Title: pri-1 DNA primase small subunit, Caenorhabditis elegans

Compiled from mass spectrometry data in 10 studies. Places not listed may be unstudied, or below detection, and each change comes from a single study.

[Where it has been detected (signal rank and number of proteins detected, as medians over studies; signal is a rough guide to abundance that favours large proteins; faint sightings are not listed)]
  embryo [#1100 of 1900 (1 study)]
  young adult [#2200 of 5400 (1 study)]
  whole body [#3000 of 5100 (2 studies, 2900 to 3000)]
  whole animal [#3300 of 5500 (2 studies, 2800 to 3800)]
  whole organism [#3600 of 5300 (1 study)]

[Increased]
  day 6 vs day 0, wild type — insoluble protein aggregates from Caenorhabditis elegans — 2.1x (n=3)
  ufd-3 mutant vs wild type — whole Caenorhabditis elegans worms — 1.9x (n=3)

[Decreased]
  UV-B (60 mJ/cm2, 6 h) vs mock treatment — whole L1 larvae of Caenorhabditis elegans lin-52(n771) mutants — 1.8x (n=5)
  daf-2(e1370) vs wild type, both at day 15 of adulthood — whole adult C. elegans worms — quantified only in WT day 15 (n=4)
  tif-1A RNAi vs control RNAi at adult day 12 — whole adult Caenorhabditis elegans worms fed E. coli HT115 — 1.5x (n=5)